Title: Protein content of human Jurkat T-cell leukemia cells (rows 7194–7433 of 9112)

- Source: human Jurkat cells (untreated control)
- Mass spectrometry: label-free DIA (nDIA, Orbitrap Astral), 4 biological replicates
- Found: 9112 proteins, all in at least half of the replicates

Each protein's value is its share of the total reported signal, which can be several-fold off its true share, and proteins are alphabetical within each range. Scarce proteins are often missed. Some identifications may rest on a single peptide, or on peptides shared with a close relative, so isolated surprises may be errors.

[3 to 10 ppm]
gene name	name
AADAT	Kynurenine/alpha-aminoadipate aminotransferase, mitochondrial
ABHD17A	Alpha/beta hydrolase domain-containing protein 17A
ABITRAM	Protein Abitram
ACAP3	Arf-GAP with coiled-coil, ANK repeat and PH domain-containing protein 3
ACTMAP	Actin maturation protease
ALAS1	5-aminolevulinate synthase, non-specific, mitochondrial
ALG12	Dol-P-Man:Man(7)GlcNAc(2)-PP-Dol alpha-1,6-mannosyltransferase
ALG14	UDP-N-acetylglucosamine transferase subunit ALG14
ANKH	Mineralization regulator ANKH
ANKRD39	Ankyrin repeat domain-containing protein 39
ANKRD49	Ankyrin repeat domain-containing protein 49
APH1B	Gamma-secretase subunit APH-1B
ARHGEF12	Rho guanine nucleotide exchange factor 12
ARL5A	ADP-ribosylation factor-like protein 5A
ATP11A	Phospholipid-transporting ATPase IH
ATP13A3	Polyamine-transporting ATPase 13A3
B9D1	B9 domain-containing protein 1
BSCL2	Seipin
C10orf67	Uncharacterized protein C10orf67, mitochondrial
C1GALT1	Glycoprotein-N-acetylgalactosamine 3-beta-galactosyltransferase 1
C6orf120	UPF0669 protein C6orf120
C6orf136	Uncharacterized protein C6orf136
CBX6	Chromobox protein homolog 6
CCDC186	Coiled-coil domain-containing protein 186
CCNE2	G1/S-specific cyclin-E2
CEBPZOS	Protein CEBPZOS
CEP20	Centrosomal protein 20
CEP57	Centrosomal protein of 57 kDa
CEP72	Centrosomal protein of 72 kDa
CEP95	Centrosomal protein of 95 kDa
CERK	Ceramide kinase
CETN3	Centrin-3
CHD9	Chromodomain-helicase-DNA-binding protein 9
CLGN	Calmegin
CLSTN1	Calsyntenin-1
CPTP	Ceramide-1-phosphate transfer protein
CROT	Peroxisomal carnitine O-octanoyltransferase
CRYL1	Lambda-crystallin homolog
CTDSP1	Carboxy-terminal domain RNA polymerase II polypeptide A small phosphatase 1
CUL9	Cullin-9
DALRD3	DALR anticodon-binding domain-containing protein 3
DAPP1	Dual adapter for phosphotyrosine and 3-phosphotyrosine and 3-phosphoinositide
DENND1B	DENN domain-containing protein 1B
DGKH	Diacylglycerol kinase eta
DHTKD1	2-oxoadipate dehydrogenase complex component E1
DNAH1	Dynein axonemal heavy chain 1
DNAJB5	DnaJ homolog subfamily B member 5
DNAJC24	DnaJ homolog subfamily C member 24
DNAJC5	DnaJ homolog subfamily C member 5
DTX1	E3 ubiquitin-protein ligase DTX1
DUSP22	Dual specificity protein phosphatase 22
EEPD1	Endonuclease/exonuclease/phosphatase family domain-containing protein 1
EID2	EP300-interacting inhibitor of differentiation 2
ERICH5	Glutamate-rich protein 5
ERO1B	ERO1-like protein beta
FAM111B	Serine protease FAM111B
FAM118A	Protein FAM118A
FAM135A	Protein FAM135A
FAM171A2	Protein FAM171A2
FAM3A	Protein FAM3A
FANCE	Fanconi anemia group E protein
FBXO25	F-box only protein 25
FCHO1	F-BAR domain only protein 1
FEM1C	Protein fem-1 homolog C
FES	Tyrosine-protein kinase Fes/Fps
FGFR1	Fibroblast growth factor receptor 1
FUT4	Alpha-(1,3)-fucosyltransferase 4
GALNS	N-acetylgalactosamine-6-sulfatase
GBP5	Guanylate-binding protein 5
GIMAP6	GTPase IMAP family member 6
GK5	Glycerol kinase 5
GLMP	Glycosylated lysosomal membrane protein
GLRX2	Glutaredoxin-2, mitochondrial
GPN2	GPN-loop GTPase 2
GTF2H2C	General transcription factor IIH subunit 2-like protein
HOOK2	Protein Hook homolog 2
HPS1	BLOC-3 complex member HPS1
HSCB	Iron-sulfur cluster co-chaperone protein HscB
ICA1	Islet cell autoantigen 1
ICAM1	Intercellular adhesion molecule 1
IFNGR1	Interferon gamma receptor 1
IFT140	Intraflagellar transport protein 140 homolog
INPPL1	Phosphatidylinositol 3,4,5-trisphosphate 5-phosphatase 2
INSR	Insulin receptor
INTS6L	Integrator complex subunit 6-like
IRX5	Iroquois-class homeodomain protein IRX-5
ISG20	Interferon-stimulated gene 20 kDa protein
KAT6B	Histone acetyltransferase KAT6B
KATNIP	Katanin-interacting protein
KBTBD6	Kelch repeat and BTB domain-containing protein 6
KCNA3	Potassium voltage-gated channel subfamily A member 3
KCTD20	BTB/POZ domain-containing protein KCTD20
KDM8	Bifunctional peptidase and arginyl-hydroxylase JMJD5
KIAA0586	Protein TALPID3
KIF21A	Kinesin-like protein KIF21A
KIF21B	Kinesin-like protein KIF21B
KIRREL1	Kin of IRRE-like protein 1
KLHDC10	Kelch domain-containing protein 10
KLHL12	Kelch-like protein 12
KXD1	KxDL motif-containing protein 1
LAMP3	Lysosome-associated membrane glycoprotein 3
LEPROTL1	Leptin receptor overlapping transcript-like 1
LGMN	Legumain
LIN52	Protein lin-52 homolog
LRFN1	Leucine-rich repeat and fibronectin type III domain-containing protein 1
LTO1	Protein LTO1 homolog
MAGI3	Membrane-associated guanylate kinase, WW and PDZ domain-containing protein 3
MAP3K21	Mitogen-activated protein kinase kinase kinase 21
MAPK12	Mitogen-activated protein kinase 12
MAPK7	Mitogen-activated protein kinase 7
MAST3	Microtubule-associated serine/threonine-protein kinase 3
MDM4	Protein Mdm4
MEX3B	RNA-binding protein MEX3B
MEX3D	RNA-binding protein MEX3D
MFSD12	Major facilitator superfamily domain-containing protein 12
MGLL	Monoglyceride lipase
MIER3	Mesoderm induction early response protein 3
MIF4GD	MIF4G domain-containing protein
MLLT6	Protein AF-17
MMP24OS	Protein MMP24OS
MREG	Melanoregulin
MRNIP	MRN complex-interacting protein
MSL3	MSL complex subunit 3
MYSM1	Deubiquitinase MYSM1
N4BP2	NEDD4-binding protein 2
NAGLU	Alpha-N-acetylglucosaminidase
NBEA	Neurobeachin
NCOA2	Nuclear receptor coactivator 2
NEK3	Serine/threonine-protein kinase Nek3
NEMP1	Nuclear envelope integral membrane protein 1
NFIL3	Nuclear factor interleukin-3-regulated protein
NHLRC3	NHL repeat-containing protein 3
NIN	Ninein
NOMO1	BOS complex subunit NOMO1
NRGN	Neurogranin
NRN1	Neuritin
NUDT11	Diphosphoinositol polyphosphate phosphohydrolase 3-beta
NUDT13	NAD(P)H pyrophosphatase NUDT13, mitochondrial
ORMDL2	ORM1-like protein 2
OSBPL6	Oxysterol-binding protein-related protein 6
OSBPL7	Oxysterol-binding protein-related protein 7
PALM	Paralemmin-1
PDSS2	All trans-polyprenyl-diphosphate synthase PDSS2
PEX10	Peroxisome biogenesis factor 10
PEX12	Peroxisome assembly protein 12
PGGHG	Protein-glucosylgalactosylhydroxylysine glucosidase
PIK3R3	Phosphatidylinositol 3-kinase regulatory subunit gamma
PIK3R5	Phosphoinositide 3-kinase regulatory subunit 5
PIMREG	Protein PIMREG
PJA1	E3 ubiquitin-protein ligase Praja-1
PKNOX2	Homeobox protein PKNOX2
PLEKHG2	Pleckstrin homology domain-containing family G member 2
PLPP6	Polyisoprenoid diphosphate/phosphate phosphohydrolase PLPP6
PNKD	Probable thioesterase PNKD
POTEF	POTE ankyrin domain family member F
POU2AF1	POU domain class 2-associating factor 1
PPARD	Peroxisome proliferator-activated receptor delta
PPM1D	Protein phosphatase 1D
PRIMPOL	DNA-directed primase/polymerase protein
PTPRF	Receptor-type tyrosine-protein phosphatase F
RAB40C	Ras-related protein Rab-40C
RAD51AP1	RAD51-associated protein 1
RASSF7	Ras association domain-containing protein 7
RBL1	Retinoblastoma-like protein 1
RBSN	Rabenosyn-5
RGCC	Regulator of cell cycle RGCC
RILPL1	RILP-like protein 1
RILPL2	RILP-like protein 2
RNF113B	RING finger protein 113B
RNF166	E3 ubiquitin-protein ligase RNF166
RNF34	E3 ubiquitin-protein ligase RNF34
SAMD4B	Protein Smaug homolog 2
SBF2	Myotubularin-related protein 13
SCMH1	Polycomb protein SCMH1
SDHAF1	Succinate dehydrogenase assembly factor 1, mitochondrial
SECISBP2	Selenocysteine insertion sequence-binding protein 2
SENP6	Sentrin-specific protease 6
SERINC3	Serine incorporator 3
SFR1	Swi5-dependent recombination DNA repair protein 1 homolog
SGPP1	Sphingosine-1-phosphate phosphatase 1
SH2D2A	SH2 domain-containing protein 2A
SH2D5	SH2 domain-containing protein 5
SHISA2	Protein shisa-2 homolog
SIVA1	Apoptosis regulatory protein Siva
SLC18B1	MFS-type transporter SLC18B1
SLC19A2	Thiamine transporter 1
SLC20A2	Sodium-dependent phosphate transporter 2
SLC25A38	Mitochondrial glycine transporter
SLC35A1	CMP-sialic acid transporter
SLC35B1	Solute carrier family 35 member B1
SLC35B3	Adenosine 3'-phospho 5'-phosphosulfate transporter 2
SLC7A11	Cystine/glutamate transporter
SLC9A2	Sodium/hydrogen exchanger 2
SLCO4A1	Solute carrier organic anion transporter family member 4A1
SMIM7	Small integral membrane protein 7
SMTN	Smoothelin
SNAP47	Synaptosomal-associated protein 47
SNAPC4	snRNA-activating protein complex subunit 4
SPATA2	Spermatogenesis-associated protein 2
SPOP	Speckle-type POZ protein
STEAP1	STEAP1 protein
STEAP2	Metalloreductase STEAP2
SULT1A1	Sulfotransferase 1A1
TAB2	TGF-beta-activated kinase 1 and MAP3K7-binding protein 2
TADA2B	Transcriptional adapter 2-beta
TAF1B	TATA box-binding protein-associated factor RNA polymerase I subunit B
TBC1D14	TBC1 domain family member 14
TBC1D20	TBC1 domain family member 20
TCTN3	Tectonic-3
TFEB	Transcription factor EB
TLCD3A	TLC domain-containing protein 3A
TMCO6	Transmembrane and coiled-coil domain-containing protein 6
TMEM181	Transmembrane protein 181
TMEM243	Transmembrane protein 243
TPCN1	Two pore channel protein 1
TRAF3	TNF receptor-associated factor 3
TRAF5	TNF receptor-associated factor 5
TRIM2	Tripartite motif-containing protein 2
TSTD2	Thiosulfate sulfurtransferase/rhodanese-like domain-containing protein 2
TTC7A	Tetratricopeptide repeat protein 7A
UBE2E3	Ubiquitin-conjugating enzyme E2 E3
VLDLR	Very low-density lipoprotein receptor
VPS54	Vacuolar protein sorting-associated protein 54
WASHC2C	WASH complex subunit 2C
WDR24	GATOR2 complex protein WDR24
WDR25	WD repeat-containing protein 25
ZBED3	Zinc finger BED domain-containing protein 3
ZBTB48	Zinc finger and BTB domain-containing protein 48
ZFAND2B	AN1-type zinc finger protein 2B
ZFAND5	AN1-type zinc finger protein 5
ZNF184	Zinc finger protein 184
ZNF189	Zinc finger protein 189
ZNF219	Zinc finger protein 219
ZNF397	Zinc finger protein 397
ZNF425	Zinc finger protein 425
ZNF507	Zinc finger protein 507
ZNF639	Zinc finger protein 639
ZNF747	Zinc finger protein 747
ZNG1C/ZNG1E	Zinc-regulated GTPase metalloprotein activator 1C
ZSWIM1	Zinc finger SWIM domain-containing protein 1